orf19.10434 (Genetic interactor of prohibitins 3, mitochondrial) in Candida albicans

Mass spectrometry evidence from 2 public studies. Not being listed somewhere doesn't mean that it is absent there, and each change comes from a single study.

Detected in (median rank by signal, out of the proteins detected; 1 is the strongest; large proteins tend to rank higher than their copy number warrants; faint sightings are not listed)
• cultured cells | no. 870 of 3300 (1 study)
• bone marrow-derived macrophages (Mus musculus with Candida albicans) | no. 3300 of 9300 (1 study)

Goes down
• Candida albicans SC5314 cells; Lee medium vs YNB minimal medium: 2.5x (n=4)